## Proteins near endogenous DAF-16/FOXO in wild-type C. elegans: TurboID streptavidin pull-down versus untagged control [1-210 of 632]

DAF-16 is the single C. elegans FOXO transcription factor. Under normal, well-fed conditions, insulin/IGF-1 signalling through the DAF-2 receptor keeps it largely phosphorylated and cytoplasmic. Here the endogenous daf-16 gene was fused at its C-terminus to the TurboID biotin ligase by genome editing, and well-fed larval to young-adult animals were given biotin. Biotinylated proteins were then captured from whole-worm lysates on streptavidin and compared with pull-downs from control worms lacking the DAF-16 fusion.

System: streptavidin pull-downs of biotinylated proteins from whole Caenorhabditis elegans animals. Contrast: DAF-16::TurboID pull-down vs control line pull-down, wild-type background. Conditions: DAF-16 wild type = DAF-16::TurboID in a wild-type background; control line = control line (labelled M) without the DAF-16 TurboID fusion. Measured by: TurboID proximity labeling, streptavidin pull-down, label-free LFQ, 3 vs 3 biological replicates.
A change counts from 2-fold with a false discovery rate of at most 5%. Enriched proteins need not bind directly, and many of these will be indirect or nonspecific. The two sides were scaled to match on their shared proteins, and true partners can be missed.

Of 2910 proteins tested, 632 were enriched.

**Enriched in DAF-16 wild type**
CELE_Y55F3BR.6 (SHSP domain-containing protein): 2200-fold; ptrn-1 (Patronin (microtubule-binding protein) homolog): 1900-fold; hcp-1 (HoloCentric chromosome binding Protein): 1300-fold; daf-16 (Forkhead box protein O): 1100-fold; sta-1 (Signal transducer and activator of transcription 1): 890-fold; CELE_Y75B8A.25 (RanBD1 domain-containing protein): 730-fold; CELE_F40A3.6 (Uncharacterized protein): 720-fold; itsn-1 (ITSN (Intersectin) family): 700-fold; alfa-1 (ALS/FTD Associated gene homolog): 650-fold; cogc-8 (Conserved oligomeric Golgi complex subunit 8): 570-fold; tbc-2 (TBC (Tre-2/Bub2/Cdc16) domain family): 350-fold; C18C4.7 (Golgin-84): 330-fold; sipa-1 (Rap-GAP domain-containing protein): 330-fold; F46F11.1 (Inositol hexakisphosphate and diphosphoinositol-pentakisphosphate kinase): 320-fold; rde-4 (RNA interference promoting factor): 290-fold; patr-1 (Protein PAT1 homolog 1): 280-fold; aatf-1 (AATF homolog): 270-fold; hsr-9 (Protein hsr-9): 260-fold; xrn-1 (5-3 exoribonuclease 1): 260-fold; cdkr-3 (CDK5RAP3 protein homolog): 250-fold; CELE_W09D10.1 (Arf-GAP domain-containing protein): 240-fold; prp-18 (Pre-mRNA-splicing factor 18): 230-fold; spd-5 (Spindle-defective protein 5): 220-fold; lea-1 (Plant Late Embryo Abundant (LEA) related): 210-fold; mut-14 (MUTator): 210-fold; CELE_F35A5.1 (Titin-like): 190-fold.
mdt-4 (Mediator of RNA polymerase II transcription subunit 4): 180-fold; npp-4 (Nuclear Pore complex Protein): 180-fold; cogc-5 (Conserved oligomeric Golgi complex subunit 5): 180-fold; frl-1 (FRL (Formin Related gene in Leukocytes) homolog): 170-fold; rpn-11 (26S proteasome non-ATPase regulatory subunit 14): 170-fold; CELE_Y53G8AR.6 (SAP domain-containing protein): 160-fold; dcap-1 (mRNA-decapping enzyme 1): 160-fold; unc-73 (Guanine nucleotide exchange factor UNC-73A): 150-fold; CELE_F55A12.5 (Telomere_reg-2 domain-containing protein): 150-fold; cash-1 (WD_REPEATS_REGION domain-containing protein): 140-fold; tps-1 (Alpha,alpha-trehalose-phosphate synthase [UDP-forming] 1): 140-fold; CELE_D2005.4 (TPR_REGION domain-containing protein): 140-fold; frm-4 (FERM domain-containing protein): 140-fold; swsn-4 (SWI/SNF chromatin remodeling complex core catalytic subunit swsn-4): 140-fold; natc-1 (Protein MAK10 homolog): 130-fold; clik-1 (CaLponIn-liKe proteins): 130-fold; ahsa-1 (Aha1_N domain-containing protein): 130-fold; saps-1 (Serine/threonine-protein phosphatase 6 regulatory subunit): 130-fold; tap-1 (TGF-beta-activated kinase 1 and MAP3K7-binding protein 1): 120-fold; CELE_Y39A3CL.4 (TLDc domain-containing protein): 120-fold; dcp-66 (Transcription factor dcp-66): 120-fold; ced-2 (Cell death abnormality protein 2): 120-fold; pes-7 (Patterned Expression Site): 120-fold; ymel-1 (ATP-dependent zinc metalloprotease YME1 homolog): 100-fold; pgl-1 (Guanyl-specific ribonuclease pgl-1): 97-fold; npp-14 (Nuclear pore complex protein 14): 95-fold.
bub-1 (Mitotic checkpoint serine/threonine-protein kinase bub-1): 92-fold; dnj-25 (J domain-containing protein): 88-fold; CELE_Y37A1B.17 (SH3 domain-containing GRB2-like protein): 87-fold; gei-15 (GEX Interacting protein): 85-fold; CELE_Y49E10.21 (RAD50-interacting protein 1): 80-fold; czw-1 (Centromere/kinetochore protein zw10 homolog): 79-fold; C45B2.6 (Phospholipase A(2)): 79-fold; cls-2 (Protein CLASP-2): 78-fold; ain-1 (ALG-1 INteracting protein): 77-fold; pat-12 (Protein pat-12): 73-fold; acsd-1 (2-amino-3-carboxymuconate-6-semialdehyde decarboxylase): 70-fold; hpo-35 (PB1 domain-containing protein): 69-fold; xpg-1 (XPG (Xeroderma Pigmentosum group G) DNA repair gene homolog): 69-fold; spat-2 (Suppressor of PAr-Two defect): 69-fold; C06E1.9 (Uncharacterized protein C06E1.9): 68-fold; CELE_T05F1.11 (Thioredoxin domain-containing protein): 68-fold; CELE_R102.2 (DUF4440 domain-containing protein): 66-fold; CELE_F56B3.4 (RPAP1_N domain-containing protein): 65-fold; sumv-1 (Protein sumv-1): 62-fold; usp-48 (Ubiquitin carboxyl-terminal hydrolase usp-48): 62-fold; tag-257 (Protein kinase domain-containing protein): 59-fold; clik-3 (CaLponIn-liKe proteins): 58-fold; glh-4 (ATP-dependent RNA helicase glh-4): 58-fold; CELE_T21B10.3 (THO complex subunit 2): 55-fold; unc-104 (Kinesin-like protein unc-104): 55-fold; gei-13 (Gex-3-interacting protein 13): 55-fold.
CELE_Y45F10B.13 (Chitin-binding type-2 domain-containing protein): 54-fold; tdo-2 (Tryptophan 2,3-dioxygenase): 52-fold; unc-33 (Protein unc-33): 50-fold; zyg-12 (Zygote defective protein 12): 49-fold; tppp-1 (Tubulin polymerization-promoting protein homolog): 48-fold; mog-3 (Masculinisation Of Germline): 47-fold; mask-1 (Ankyrin repeat and KH domain-containing protein mask-1): 46-fold; num-1 (Numb-related protein 1): 46-fold; gsnl-1 (Gelsolin-like protein 1): 44-fold; golg-5 (Golgin-84): 43-fold; comt-3 (Catechol-O-MethylTransferase family): 41-fold; C07A12.7 (GAT domain-containing protein): 41-fold; sql-1 (Suppressor of gpa-3QL dye-filling defect): 40-fold; mina-1 (Messenger RNA-binding inhibitor of apoptosis 1): 40-fold; thoc-5 (THO Complex (Transcription factor/nuclear export) subunit): 39-fold; rpap-2 (Putative RNA polymerase II subunit B1 CTD phosphatase rpap-2): 39-fold; dnj-11 (DnaJ homolog subfamily C member 2): 39-fold; attf-2 (AT hook Transcription Factor family): 39-fold; golg-4 (GRIP domain-containing protein): 38-fold; copz-1 (Probable coatomer subunit zeta): 36-fold; pix-1 (PIX (PAK (p21-activated kinase) Interacting eXchange factor) homolog): 35-fold; CELE_T28C6.7 (Kinesin motor domain-containing protein): 35-fold; CELE_F19B10.10 (RING-type domain-containing protein): 34-fold; spg-20 (Inheritance of peroxisomes protein 1): 34-fold; par-1 (Serine/threonine-protein kinase par-1): 33-fold; F54C8.7 (Uncharacterized protein F54C8.7): 33-fold.
rtfo-1 (RNA polymerase-associated protein RTF1 homolog): 33-fold.

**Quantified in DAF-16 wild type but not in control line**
CELE_Y44A6D.2 (Antitoxin): 3/3 replicates; sec-6 (Exocyst complex component 3): 3/3 replicates; mpz-4 (PDZ domain-containing protein): 3/3 replicates; clic-1 (Clathrin light chain): 3/3 replicates; tth-1 (Thymosin beta): 3/3 replicates; CELE_Y92H12BM.1 (WW domain-containing protein): 3/3 replicates; CELE_F55C10.5 (Protein phosphatase 1 regulatory subunit 14B): 3/3 replicates; snap-29 (Soluble NSF attachment protein 29): 3/3 replicates; efhd-1 (EF HanD calcium binding protein): 3/3 replicates; CELE_T13H5.6 (Sodium/potassium-transporting ATPase subunit beta-1-interacting protein): 3/3 replicates; pptr-2 (Serine/threonine protein phosphatase 2A regulatory subunit): 3/3 replicates; unc-25 (Glutamic acid decarboxylase): 3/3 replicates; CELE_R31.2 (ANK_REP_REGION domain-containing protein): 3/3 replicates; erp-1 (BAR domain-containing protein): 3/3 replicates.
istr-1 (IST1 homolog): 3/3 replicates; C39E9.12 (SAP domain-containing protein): 3/3 replicates; oma-1 (CCCH-type zinc finger protein oma-1): 3/3 replicates; crh-1 (CREB homolog crh-1): 3/3 replicates; mdt-6 (Mediator of RNA polymerase II transcription subunit 6): 3/3 replicates; pfd-3 (Probable prefoldin subunit 3): 3/3 replicates; CELE_R11D1.10 (FYVE-type domain-containing protein): 3/3 replicates; snpc-3.2 (snRNA-activating protein complex subunit 3): 3/3 replicates; C14B1.8 (FGFR1 oncogene partner 2 homolog): 3/3 replicates; magu-3 (Guanylate kinase-like domain-containing protein): 3/3 replicates; dnc-3 (DyNactin Complex component): 3/3 replicates; smcr-8 (Guanine nucleotide exchange protein smcr-8): 3/3 replicates; tes-1 (TEStin (Human testis-derived transcript) homolog): 3/3 replicates; osm-10 (Major sperm protein): 3/3 replicates.
cls-1 (Protein CLASP-1): 3/3 replicates; cpb-3 (Cytoplasmic polyadenylation element-binding protein 3): 3/3 replicates; sorb-1 (Sorbin and SH3 domain-containing protein 1 homolog): 3/3 replicates; ric-4 (Synaptosomal-associated protein): 3/3 replicates; 4R79.2 (Ras-related protein Rab-44): 3/3 replicates; mel-46 (ATP-dependent RNA helicase): 3/3 replicates; ric-8 (Chaperone ric-8): 3/3 replicates; mdt-10 (Mediator of RNA polymerase II transcription subunit 10): 3/3 replicates; pak-1 (Serine/threonine-protein kinase pak-1): 3/3 replicates; rhi-1 (Probable rho GDP-dissociation inhibitor): 3/3 replicates; rsf-1 (Ras association domain-containing protein 1 homolog): 3/3 replicates; CELE_F53C11.5 (Zf-C3H1 domain-containing protein): 3/3 replicates; CELE_R12C12.5 (Charged multivesicular body protein 4b): 3/3 replicates; B0303.7 (Uncharacterized protein B0303.7): 3/3 replicates.
ceh-32 (Homeobox protein ceh-32): 3/3 replicates; efl-2 (Transcription factor efl-2): 3/3 replicates; CELE_F57B7.2 (SCP domain-containing protein): 3/3 replicates; CELE_Y76A2B.5 (Methylmalonic aciduria and homocystinuria type D homolog, mitochondrial): 3/3 replicates; mex-3 (Muscle EXcess): 3/3 replicates; unc-41 (Putative stoned B-like protein): 3/3 replicates; fcho-1 (FCH domain Only (FCH stands for Fes/CIP4 homology domain)): 3/3 replicates; CELE_R02F11.4 (Dynein axonemal light chain 1): 3/3 replicates; tmd-2 (TropoMoDulin): 3/3 replicates; nbet-1 (BET1 homolog): 3/3 replicates; F44E2.8 (Uncharacterized protein F44E2.8): 3/3 replicates; aipr-1 (Aryl hydrocarbon receptor Interacting Protein (AIP) Related): 3/3 replicates; F26A3.7 (Uncharacterized protein F26A3.7): 3/3 replicates; tag-65 (SR-related CTD associated factor 6): 3/3 replicates.
CELE_F46C5.6 (Serine/threonine-protein phosphatase 4 regulatory subunit 4): 3/3 replicates; nhr-35 (Nuclear hormone receptor family member nhr-35): 3/3 replicates; pcs-1 (Glutathione gamma-glutamylcysteinyltransferase): 3/3 replicates; tir-1 (NAD(+) hydrolase tir-1): 3/3 replicates; vps-60 (Related to yeast Vacuolar Protein Sorting factor): 3/3 replicates; CELE_Y62E10A.13 (Phosphoserine phosphatase): 3/3 replicates; CELE_T28D6.5 (CUB domain-containing protein): 3/3 replicates; prx-14 (Peroxisomal membrane protein PEX14): 3/3 replicates; CELE_T01C3.2 (Transcription and mRNA export factor ENY2): 3/3 replicates; aex-3 (MAP kinase-activating death domain protein): 3/3 replicates; CELE_T23C6.4 (Caprin-1_dimer domain-containing protein): 3/3 replicates; CELE_F58B3.4 (NUC153 domain-containing protein): 3/3 replicates; ark-1 (Ack-related non-receptor tyrosine kinase): 3/3 replicates; szy-20 (Suppressor of zyg-1 protein 20): 3/3 replicates.
ced-6 (Cell death protein 6): 3/3 replicates; CELE_W05F2.4 (E3 ubiquitin-protein ligase TRIP12): 3/3 replicates; csc-1 (Chromosome segregation and cytokinesis defective protein 1): 3/3 replicates; arl-3 (ADP-ribosylation factor-like protein 3): 3/3 replicates; sym-4 (WD repeat-containing protein 44): 3/3 replicates; CELE_Y48G1C.10 (Myotubularin phosphatase domain-containing protein): 3/3 replicates; aka-1 (FYVE-type domain-containing protein): 3/3 replicates; CELE_F54B8.4 (Small, acid-soluble spore protein gamma-type): 3/3 replicates; sfa-1 (Branchpoint-bridging protein): 3/3 replicates; leo-1 (RNA polymerase-associated protein LEO1): 3/3 replicates; CELE_Y55F3BL.4 (SRR1 domain-containing protein): 3/3 replicates; CELE_T07D4.5 (p53 and DNA damage-regulated protein 1): 3/3 replicates; del-2 (DEgenerin Like): 3/3 replicates; C11E4.6 (ANK_REP_REGION domain-containing protein): 3/3 replicates.
syd-9 (Zinc finger protein syd-9): 3/3 replicates; C18A3.3 (Probable rRNA-processing protein EBP2 homolog): 3/3 replicates; atf-7 (Transcription factor atf-7): 3/3 replicates; farl-11 (DUF3402 domain-containing protein): 3/3 replicates; smg-4 (Smg4_UPF3 domain-containing protein): 3/3 replicates; anmt-1 (Nicotinamide N-methyltransferase): 3/3 replicates; CELE_Y92H12BL.7 (Rho-GAP domain-containing protein): 3/3 replicates; CELE_T28F4.5 (Mammalian cell Death Associated Protein related): 3/3 replicates; mfap-1 (Microfibrillar-associated protein 1): 3/3 replicates; dsbn-1 (Dysbindin protein homolog): 3/3 replicates; egl-44 (Transcription enhancer factor-like protein egl-44): 3/3 replicates; T19H5.4 (Uncharacterized protein T19H5.4): 3/3 replicates; mab-10 (NAB transcription cofactor mab-10): 3/3 replicates; ppk-1 (PIPK domain-containing protein): 3/3 replicates.
nhr-49 (Nuclear hormone receptor family member nhr-49): 3/3 replicates; CELE_T04B2.3 (Shieldin complex subunit 1): 3/3 replicates; athp-1 (AT Hook plus PHD finger transcription factor): 3/3 replicates; hrpf-1 (HnRNP F homolog): 3/3 replicates; lin-2 (Protein lin-2): 3/3 replicates; ZC373.5 (Probable methylthioribulose-1-phosphate dehydratase): 3/3 replicates; syd-1 (Rho GTPase-activating protein syd-1): 3/3 replicates.

The enriched proteins span nuclear and cytoplasmic machinery. They include the STAT homolog STA-1, the microtubule minus-end protein patronin PTRN-1, mRNA decay factors XRN-1 and PATR-1, and Golgi components such as COG subunits and golgin-84, which fits DAF-16 spending much of its time outside the nucleus when insulin signalling is active. Proximity labelling marks proteins that came within a few nanometres of the bait at any point, so enrichment does not by itself show a stable complex. The material is whole animals, so signals are pooled across all tissues that express DAF-16.